# Rhobtb3 Rho-related BTB domain-containing protein 3, Mus musculus [Q9CTN4]

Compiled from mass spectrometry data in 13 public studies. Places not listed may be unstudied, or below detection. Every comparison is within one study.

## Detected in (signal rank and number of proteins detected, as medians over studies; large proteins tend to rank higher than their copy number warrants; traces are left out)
* sciatic nerve | #3100 of 6700 (4 studies, 3000 to 4100)
* embryonic fibroblasts | #4300 of 7700 (3 studies, 4200 to 5300)
* embryo head | #4700 of 7400 (1 study)
* dorsal root ganglion | #5200 of 7900 (3 studies, 3000 to 5300)
* B16-F10 cells | #5100 of 7400 (1 study)

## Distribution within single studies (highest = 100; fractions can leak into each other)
* fractions of 4T1 cells: small extracellular vesicles 100, blebbisomes 40, motile vesicles 39, large extracellular vesicles 25, down to 2800 g pellet 11

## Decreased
* day 3 vs day 0 of reprogramming, CYLD-deficient, in mouse embryonic fibroblasts and early iPSC colonies during reprogramming with Yamanaka factors: 3× (n=3)
* 200 nM halofuginone (5 h) vs untreated, in eIF2α A/A cells, in mouse embryonic fibroblasts with non-phosphorylatable eIF2α (S51A, A/A): 1.4× (n=2)

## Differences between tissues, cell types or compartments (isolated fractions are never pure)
* MoVes vs small EVs, in extracellular vesicles from mouse 4T1 breast cancer cells: 2.2× lower (n=3)